**TrpRS-m (Tryptophanyl-tRNA synthetase) in Drosophila melanogaster**

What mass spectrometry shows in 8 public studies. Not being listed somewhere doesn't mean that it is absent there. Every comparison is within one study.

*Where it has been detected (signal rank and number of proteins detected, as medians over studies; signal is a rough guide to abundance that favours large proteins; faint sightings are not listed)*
- testis — #420 of 5700 (1 study)
- flight muscle — #990 of 2200 (1 study)
- head — #2600 of 5300 (3 studies, 2200 to 2700)
- prepupa — #4700 of 6900 (1 study)

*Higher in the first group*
- POLγ exonuclease-deficient mtDNA mutator vs tamas wild-type control [fat body of third instar Drosophila melanogaster larvae]: 1.8× (n=4)

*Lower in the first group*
- salm knockdown vs wild type [indirect flight muscles of adult Drosophila melanogaster]: 2.2× (n=2)